Title: Solute carrier family 25 member 11 (SLC25A11) in Chlorocebus sabaeus

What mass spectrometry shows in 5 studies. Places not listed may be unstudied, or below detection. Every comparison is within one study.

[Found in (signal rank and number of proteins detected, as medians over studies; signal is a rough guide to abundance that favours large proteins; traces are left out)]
- Vero E6 cells (Chlorocebus sabaeus with Severe acute respiratory syndrome coronavirus 2); rank 900 of 4300 (4 studies, 690 to 3500)
- COS-7 cells; rank 1500 of 7900 (1 study)
- Vero E6 cells; rank 2100 of 5100 (2 studies, 600 to 3600)